== cdc5l (Cell division cycle 5-like protein), Danio rerio ==

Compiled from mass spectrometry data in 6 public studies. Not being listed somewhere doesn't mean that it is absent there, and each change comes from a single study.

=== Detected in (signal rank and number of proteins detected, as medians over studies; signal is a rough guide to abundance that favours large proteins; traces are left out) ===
PAC2 cells — rank 1500 of 6400 (1 study)
embryo — rank 1300 of 2700 (2 studies, 580 to 1900)
liver — rank 1900 of 5200 (1 study)
larval trunk — rank 2700 of 5700 (1 study)
atrium — rank 2700 of 5300 (1 study)
ventricle — rank 2800 of 5000 (1 study)